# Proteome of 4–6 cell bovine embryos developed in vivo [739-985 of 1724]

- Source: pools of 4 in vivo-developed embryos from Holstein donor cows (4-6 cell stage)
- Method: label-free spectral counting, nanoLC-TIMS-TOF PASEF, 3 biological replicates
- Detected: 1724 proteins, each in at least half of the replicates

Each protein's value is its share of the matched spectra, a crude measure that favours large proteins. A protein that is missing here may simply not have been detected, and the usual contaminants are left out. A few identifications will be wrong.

| Gene | Name | Amount (ppm) | Found in |
| --- | --- | --- | --- |
| A8E4P2 | Phenylalanyl-tRNA synthetase beta subunit | 300 | 3/3 |
| MMAB | Corrinoid adenosyltransferase MMAB | 300 | 3/3 |
| RAB3GAP1 | Rab3 GTPase-activating protein catalytic subunit | 300 | 3/3 |
| TFG | TFG protein | 300 | 3/3 |
| NCKAP1 | NCK associated protein 1 | 300 | 3/3 |
| NTS | Neurotensin/neuromedin N | 290 | 3/3 |
| RTCB | RNA-splicing ligase RtcB homolog | 290 | 3/3 |
| RPL17 | Large ribosomal subunit protein uL22 | 290 | 3/3 |
| ARHGDIA | Rho GDP-dissociation inhibitor 1 | 290 | 3/3 |
| PABPC1 | Polyadenylate-binding protein 1 | 290 | 3/3 |
| DNAJC10 | DnaJ homolog subfamily C member 10 | 290 | 3/3 |
| ZW10 | ZW10, kinetochore associated, homolog (Drosophila) | 290 | 3/3 |
| YWHAH | 14-3-3 protein eta | 290 | 3/3 |
| EMID1 | EMI domain containing 1 | 290 | 3/3 |
| TPPP3 | Tubulin polymerization-promoting protein family member 3 | 290 | 3/3 |
| RBBP7 | Histone-binding protein RBBP7 | 290 | 3/3 |
| STX7 | Syntaxin-7 | 290 | 2/3 |
| VCL | Metavinculin | 290 | 2/3 |
| CFH | Complement factor H | 290 | 3/3 |
| MRRF | Ribosome-recycling factor, mitochondrial | 290 | 3/3 |
| CD58 | CD58 molecule | 290 | 3/3 |
| COPS3 | COP9 signalosome complex subunit 3 | 290 | 3/3 |
| NDUFS6 | NADH dehydrogenase [ubiquinone] iron-sulfur protein 6, mitochondrial | 290 | 3/3 |
| NUP133 | Nucleoporin 133 | 290 | 3/3 |
| HSD11B2 | 11-beta-hydroxysteroid dehydrogenase type 2 | 290 | 3/3 |
| SDCBP | Syndecan binding protein | 290 | 3/3 |
| SFXN1 | Sideroflexin-1 | 290 | 3/3 |
| MATR3 | Uncharacterized protein | 290 | 2/3 |
| SERPINA3-5 | Serpin A3-5 | 280 | 3/3 |
| TSTD1 | Thiosulfate sulfurtransferase like domain containing 1 | 280 | 3/3 |
| ARMC1 | Armadillo repeat-containing protein 1 | 280 | 3/3 |
| KGD4 | Alpha-ketoglutarate dehydrogenase component 4 | 280 | 3/3 |
| TNPO1 | Transportin-1 | 280 | 3/3 |
| PTGES3 | Prostaglandin E synthase 3 | 280 | 3/3 |
| PSMA7 | Proteasome subunit alpha type-7 | 280 | 3/3 |
| TUBA4A | Tubulin alpha-4A chain | 280 | 3/3 |
| CCDC22 | Coiled-coil domain-containing protein 22 | 280 | 3/3 |
| RPS2 | Small ribosomal subunit protein uS5 | 280 | 3/3 |
| PTRHD1 | Putative peptidyl-tRNA hydrolase PTRHD1 | 280 | 3/3 |
| ATP5PF | ATP synthase peripheral stalk subunit F6, mitochondrial | 280 | 3/3 |
| PSMA5 | Proteasome subunit alpha type-5 | 280 | 3/3 |
| ST13 | ST13 Hsp70 interacting protein | 280 | 3/3 |
| LSM1 | U6 snRNA-associated Sm-like protein LSm1 | 280 | 3/3 |
| PSMC1 | Proteasome 26S subunit, ATPase 1 | 280 | 3/3 |
| SSB | Lupus La protein homolog | 280 | 3/3 |
| ASAH1 | Acid ceramidase | 280 | 3/3 |
| C9 | Complement component C9 | 280 | 3/3 |
| EIF5A | Eukaryotic translation initiation factor 5A-1 | 280 | 3/3 |
| RAN | GTP-binding nuclear protein Ran | 280 | 3/3 |
| F2 | Prothrombin | 270 | 3/3 |
| CARHSP1 | Calcium regulated heat stable protein 1, 24kDa | 270 | 3/3 |
| PTGES2 | Prostaglandin E synthase 2 | 270 | 3/3 |
| PSMD1 | 26S proteasome non-ATPase regulatory subunit 1 | 270 | 3/3 |
| RPL3 | Large ribosomal subunit protein uL3 | 270 | 3/3 |
| TALDO1 | Transaldolase | 270 | 3/3 |
| TMEM65 | Transmembrane protein 65 | 270 | 3/3 |
| IGSF3 | Immunoglobulin superfamily member 3 | 270 | 3/3 |
| KIF5B | Kinesin-like protein | 270 | 3/3 |
| TCL1B | TCL1 family AKT coactivator B | 270 | 3/3 |
| STAT1 | Signal transducer and activator of transcription | 270 | 3/3 |
| SEC31A | SEC31 homolog A, COPII coat complex component | 270 | 3/3 |
| GARS1 | Diadenosine tetraphosphate synthetase | 270 | 3/3 |
| PGAM1 | Phosphoglycerate mutase 1 | 270 | 3/3 |
| TTR | Transthyretin | 270 | 3/3 |
| RTCA | RNA 3'-terminal phosphate cyclase | 270 | 3/3 |
| GDF9 | Growth/differentiation factor 9 | 270 | 3/3 |
| ATAD3 | ATPase family AAA domain-containing protein 3 | 270 | 3/3 |
| OXSR1 | Non-specific serine/threonine protein kinase | 270 | 2/3 |
| PCBP1 | Poly(rC)-binding protein 1 | 270 | 3/3 |
| STT3B | Dolichyl-diphosphooligosaccharide--protein glycotransferase | 270 | 3/3 |
| MCAT | Malonyl-CoA-acyl carrier protein transacylase | 270 | 3/3 |
| GPAT3 | Glycerol-3-phosphate acyltransferase 3 | 270 | 3/3 |
| ZDHHC13 | Palmitoyltransferase | 270 | 3/3 |
| ADAMTS5 | A disintegrin and metalloproteinase with thrombospondin motifs 5 | 260 | 3/3 |
| EIF1B | Eukaryotic translation initiation factor 1B | 260 | 3/3 |
| COMMD8 | COMM domain containing 8 | 260 | 3/3 |
| ATP8A1 | Phospholipid-transporting ATPase | 260 | 3/3 |
| NDUFS7 | NADH dehydrogenase [ubiquinone] iron-sulfur protein 7, mitochondrial | 260 | 3/3 |
| PABPC1L | Poly(A) binding protein cytoplasmic 1 like | 260 | 3/3 |
| SH3GLB1 | Endophilin-B1 | 260 | 3/3 |
| RALA | Small monomeric GTPase | 260 | 3/3 |
| PISD | Phosphatidylserine decarboxylase proenzyme, mitochondrial | 260 | 3/3 |
| ACTR1A | Actin related protein 1A | 260 | 3/3 |
| SNX9 | Sorting nexin | 260 | 3/3 |
| MTCH1 | MTCH1 protein | 260 | 3/3 |
| IVD | Isovaleryl-CoA dehydrogenase, mitochondrial | 260 | 3/3 |
| PTMA | Prothymosin alpha | 260 | 3/3 |
| MAPK1 | Mitogen-activated protein kinase 1 | 260 | 3/3 |
| DHX36 | ATP-dependent DNA/RNA helicase DHX36 | 260 | 3/3 |
| CSN1S1 | Alpha-S1-casein | 260 | 3/3 |
| STX16 | t-SNARE coiled-coil homology domain-containing protein | 260 | 3/3 |
| A0A3Q1LPG0 | Ig-like domain-containing protein | 260 | 3/3 |
| PPA1 | Inorganic pyrophosphatase | 260 | 3/3 |
| DNAJB6 | DnaJ homolog subfamily B member 6 | 260 | 3/3 |
| RAB8A | Ras-related protein Rab-8A | 260 | 3/3 |
| CTSD | Cathepsin D | 260 | 3/3 |
| SUMO2 | Small ubiquitin-related modifier 2 | 260 | 3/3 |
| PDCD6 | Programmed cell death 6 | 260 | 3/3 |
| MCM7 | DNA replication licensing factor MCM7 | 260 | 3/3 |
| PSMA3 | Proteasome subunit alpha type-3 | 260 | 3/3 |
| CHST14 | Carbohydrate sulfotransferase | 260 | 3/3 |
| RTN4 | Reticulon | 260 | 3/3 |
| ATP5F1D | ATP synthase F(1) complex subunit delta, mitochondrial | 260 | 3/3 |
| TBCA | Tubulin-specific chaperone A | 260 | 3/3 |
| FAM114A1 | Protein FAM114A2 | 250 | 3/3 |
| IDH3G | Isocitrate dehydrogenase [NAD] subunit gamma, mitochondrial | 250 | 3/3 |
| HK1 | Hexokinase | 250 | 3/3 |
| SNX27 | Sorting nexin-27 | 250 | 3/3 |
| GSTM1 | Glutathione S-transferase Mu 1 | 250 | 3/3 |
| ATL2 | Atlastin GTPase 2 | 250 | 3/3 |
| PSMB1 | Proteasome subunit beta type-1 | 250 | 3/3 |
| GLMN | Glomulin, FKBP associated protein | 250 | 3/3 |
| CYFIP1 | Cytoplasmic FMR1-interacting protein | 250 | 3/3 |
| RNH1 | Ribonuclease inhibitor | 250 | 3/3 |
| CFB | Complement factor B | 250 | 2/3 |
| NPEPPS | Aminopeptidase | 250 | 2/3 |
| PPP5C | Serine/threonine-protein phosphatase | 250 | 2/3 |
| TKT | Transketolase | 250 | 2/3 |
| CHID1 | Chitinase domain-containing protein 1 | 250 | 3/3 |
| DTYMK | dTMP kinase | 250 | 3/3 |
| SYNJ2BP | Synaptojanin-2-binding protein | 250 | 3/3 |
| RPS25 | Small ribosomal subunit protein eS25 | 250 | 3/3 |
| PTBP1 | Polypyrimidine tract-binding protein 1 | 250 | 2/3 |
| PGRMC2 | Progesterone receptor membrane component 2 | 250 | 3/3 |
| TTC19 | Tetratricopeptide repeat domain 19 | 250 | 3/3 |
| SEMA3A | Semaphorin 3A | 240 | 3/3 |
| UGGT1 | UDP-glucose glycoprotein glucosyltransferase 1 | 240 | 3/3 |
| DBT | Lipoamide acyltransferase component of branched-chain alpha-keto acid dehydrogenase complex, mitochondrial | 240 | 3/3 |
| LIPT2 | Putative lipoyltransferase 2, mitochondrial | 240 | 3/3 |
| MFN2 | Mitofusin 2 | 240 | 3/3 |
| PAIP1 | PAIP1 protein | 240 | 3/3 |
| CISD2 | CDGSH iron-sulfur domain-containing protein 2 | 240 | 3/3 |
| SUN1 | SUN domain-containing protein | 240 | 3/3 |
| NAXE | NAD(P)H-hydrate epimerase | 240 | 3/3 |
| TOMM40 | Mitochondrial import receptor subunit TOM40 homolog | 240 | 3/3 |
| STRAP | Serine-threonine kinase receptor-associated protein | 240 | 3/3 |
| SLC25A11 | Mitochondrial 2-oxoglutarate/malate carrier protein | 240 | 3/3 |
| SEC13 | Protein SEC13 homolog | 240 | 3/3 |
| BSG | Basigin | 240 | 3/3 |
| OSBP | Oxysterol-binding protein | 240 | 3/3 |
| SCAMP3 | Secretory carrier-associated membrane protein 3 | 240 | 3/3 |
| HNRNPH3 | Heterogeneous nuclear ribonucleoprotein H3 | 240 | 3/3 |
| RPL12 | Large ribosomal subunit protein uL11 | 240 | 3/3 |
| AP2M1 | AP-2 complex subunit mu | 240 | 3/3 |
| ARPC1B | Actin-related protein 2/3 complex subunit 1B | 240 | 3/3 |
| MAPRE1 | Microtubule-associated protein RP/EB family member 1 | 240 | 3/3 |
| LMO7 | LIM domain 7 | 240 | 3/3 |
| AIMP1 | Aminoacyl tRNA synthetase complex interacting multifunctional protein 1 | 240 | 3/3 |
| NUP93 | Nuclear pore complex protein Nup93 | 240 | 3/3 |
| GTF2B | Transcription initiation factor IIB | 240 | 3/3 |
| FKBP15 | Peptidylprolyl isomerase | 240 | 3/3 |
| BTD | Biotinidase | 240 | 3/3 |
| CRYZ | Zeta-crystallin | 240 | 3/3 |
| ERGIC3 | Endoplasmic reticulum-Golgi intermediate compartment protein 3 | 240 | 3/3 |
| QDPR | Dihydropteridine reductase | 230 | 3/3 |
| S100B | Protein S100-B | 230 | 3/3 |
| MCM3 | DNA replication licensing factor MCM3 | 230 | 3/3 |
| A0A3Q1LRW4 | Uncharacterized protein | 230 | 3/3 |
| FAM3C | Protein FAM3C | 230 | 3/3 |
| TCL1A | TCL1 family AKT coactivator A | 230 | 3/3 |
| ARPC2 | Actin-related protein 2/3 complex subunit 2 | 230 | 3/3 |
| ARG1 | Arginase-1 | 230 | 3/3 |
| TMED9 | Transmembrane emp24 domain-containing protein 9 | 230 | 3/3 |
| LMNB2 | Lamin B2 | 230 | 3/3 |
| G3BP1 | Ras GTPase-activating protein-binding protein 1 | 230 | 3/3 |
| GNAI2 | G protein subunit alpha i2 | 230 | 3/3 |
| SET | SET nuclear oncogene | 230 | 2/3 |
| FN3KRP | Protein-ribulosamine 3-kinase | 230 | 2/3 |
| NTPCR | Cancer-related nucleoside-triphosphatase homolog | 230 | 3/3 |
| OTUB1 | Ubiquitin thioesterase | 230 | 2/3 |
| HINT2 | Adenosine 5'-monophosphoramidase HINT2 | 230 | 3/3 |
| GOT1 | Aspartate aminotransferase, cytoplasmic | 230 | 2/3 |
| PGM1 | Phosphoglucomutase-1 | 230 | 2/3 |
| HNRNPU | Heterogeneous nuclear ribonucleoprotein U | 230 | 2/3 |
| CDIPT | CDP-diacylglycerol--inositol 3-phosphatidyltransferase | 220 | 3/3 |
| VCPIP1 | Ubiquitinyl hydrolase 1 | 220 | 3/3 |
| COQ9 | Ubiquinone biosynthesis protein COQ9, mitochondrial | 220 | 3/3 |
| NDUFA13 | NADH dehydrogenase [ubiquinone] 1 alpha subcomplex subunit 13 | 220 | 3/3 |
| MICAL2 | [F-actin]-monooxygenase MICAL2 | 220 | 3/3 |
| CNDP1 | Carnosine dipeptidase 1 | 220 | 2/3 |
| TM9SF4 | Transmembrane 9 superfamily member 4 | 220 | 2/3 |
| QSOX1 | Sulfhydryl oxidase | 220 | 3/3 |
| SRPRB | Signal recognition particle receptor subunit beta | 220 | 3/3 |
| A0A3Q1N424 | Uncharacterized protein | 220 | 3/3 |
| NPC1 | NPC intracellular cholesterol transporter 1 | 220 | 3/3 |
| BET1 | Bet1 golgi vesicular membrane trafficking protein | 220 | 3/3 |
| CORO6 | Coronin | 220 | 3/3 |
| DCAKD | Dephospho-CoA kinase domain-containing protein | 220 | 3/3 |
| ATP5MF | ATP synthase F(0) complex subunit f, mitochondrial | 220 | 3/3 |
| NDUFS2 | NADH dehydrogenase [ubiquinone] iron-sulfur protein 2, mitochondrial | 220 | 3/3 |
| GRP | Gastrin-releasing peptide | 220 | 3/3 |
| BANF1 | Barrier-to-autointegration factor | 220 | 3/3 |
| CDH3 | Cadherin-3 | 220 | 3/3 |
| GDAP2 | Ganglioside-induced differentiation-associated protein 2 | 220 | 3/3 |
| WASHC4 | WASH complex subunit 4 | 220 | 3/3 |
| PATJ | PATJ crumbs cell polarity complex component | 220 | 3/3 |
| NIPSNAP1 | Nipsnap homolog 1 | 220 | 3/3 |
| SELENOF | Selenoprotein F | 220 | 3/3 |
| PPP2CA | Serine/threonine-protein phosphatase 2A catalytic subunit alpha isoform | 220 | 3/3 |
| NBAS | NBAS subunit of NRZ tethering complex | 220 | 3/3 |
| RPL11 | Large ribosomal subunit protein uL5 | 220 | 3/3 |
| LLGL2 | LLGL scribble cell polarity complex component 2 | 220 | 3/3 |
| RPS7 | Small ribosomal subunit protein eS7 | 220 | 3/3 |
| ELAVL1 | ELAV-like protein | 220 | 3/3 |
| PRKAR2A | cAMP-dependent protein kinase type II-alpha regulatory subunit | 220 | 3/3 |
| RTRAF | RNA transcription, translation and transport factor protein | 220 | 3/3 |
| ANO10 | Anoctamin | 220 | 3/3 |
| CHMP4B | CHMP4B protein | 220 | 3/3 |
| CHCHD6 | MICOS complex subunit MIC25 | 220 | 3/3 |
| RNF114 | E3 ubiquitin-protein ligase RNF114 | 220 | 3/3 |
| PSMC4 | 26S proteasome regulatory subunit 6B | 220 | 3/3 |
| NIT2 | Omega-amidase NIT2 | 220 | 3/3 |
| SCCPDH | Saccharopine dehydrogenase-like oxidoreductase | 210 | 3/3 |
| RPSA | Small ribosomal subunit protein uS2 | 210 | 3/3 |
| TPD52 | Uncharacterized protein | 210 | 3/3 |
| KIF13B | Kinesin family member 13B | 210 | 3/3 |
| ACP3 | Prostatic acid phosphatase | 210 | 3/3 |
| C5 | Complement C5a anaphylatoxin | 210 | 3/3 |
| DDHD2 | DDHD domain containing 2 | 210 | 3/3 |
| MIX23 | Protein MIX23 | 210 | 3/3 |
| SEPTIN11 | Septin-11 | 210 | 3/3 |
| PSMD12 | 26S proteasome non-ATPase regulatory subunit 12 | 210 | 3/3 |
| DENND10 | DENN domain containing 10 | 210 | 3/3 |
| ENSEMBL:ENSBTAP00000018229 | (Bos taurus) 54 kDa protein | 210 | 3/3 |
| MMAA | MMAA protein | 210 | 3/3 |
| MYO5A | Myosin VA | 210 | 3/3 |
| RRAS2 | RAS related 2 | 210 | 3/3 |
| MMUT | Methylmalonyl-CoA mutase, mitochondrial | 210 | 3/3 |
| WTAP | Female-lethal(2)D homolog | 210 | 3/3 |
| ATP6V1G1 | V-type proton ATPase subunit G 1 | 210 | 3/3 |
| CAPZA2 | F-actin-capping protein subunit alpha-2 | 210 | 3/3 |
| RPL27A | Large ribosomal subunit protein uL15 | 210 | 3/3 |
| ANXA8 | Annexin A8 | 210 | 3/3 |
| RPL24 | Large ribosomal subunit protein eL24 | 210 | 3/3 |
| RPL31 | Large ribosomal subunit protein eL31 | 210 | 3/3 |
| PODN | Podocan | 210 | 3/3 |
| ANKFY1 | Ankyrin repeat and FYVE domain containing 1 | 210 | 3/3 |
| NDUFS4 | NADH dehydrogenase [ubiquinone] iron-sulfur protein 4, mitochondrial | 210 | 3/3 |
| LFNG | Beta-1,3-N-acetylglucosaminyltransferase lunatic fringe | 210 | 3/3 |
| ISOC1 | Isochorismatase domain-containing protein 1 | 210 | 3/3 |
| IMPDH2 | Inosine-5'-monophosphate dehydrogenase 2 | 210 | 3/3 |
| NACA | Nascent polypeptide-associated complex subunit alpha | 210 | 3/3 |
| GOLPH3 | Golgi phosphoprotein 3 | 210 | 3/3 |
| SPOCK1 | Sparc/osteonectin, cwcv and kazal-like domains proteoglycan (Testican) 1 | 210 | 3/3 |
| GLUD1 | Glutamate dehydrogenase 1, mitochondrial | 210 | 3/3 |
| VWA7 | von Willebrand factor A domain-containing protein 7 | 210 | 3/3 |
| LGB | Beta-lactoglobulin | 210 | 3/3 |